Title: Bach1 BTB domain and CNC homolog 1, Rattus norvegicus

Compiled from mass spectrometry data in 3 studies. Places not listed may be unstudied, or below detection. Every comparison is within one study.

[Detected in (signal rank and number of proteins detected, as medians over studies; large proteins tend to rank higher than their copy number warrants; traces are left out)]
- thymus — no. 1600 of 3800 (1 study)
- NR8383 cells — no. 2200 of 6000 (1 study)

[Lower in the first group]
- angiotumoroid (tumor cells plus microvascular fragments) vs microvascular fragment spheroid, in angiotumoroids of primary rat breast tumor cells co-cultured with adipose-derived microvascular fragments in low-attachment culture vs spheroids of rat adipose-derived microvascular fragments grown in low-attachment culture: 2.1-fold (n=4)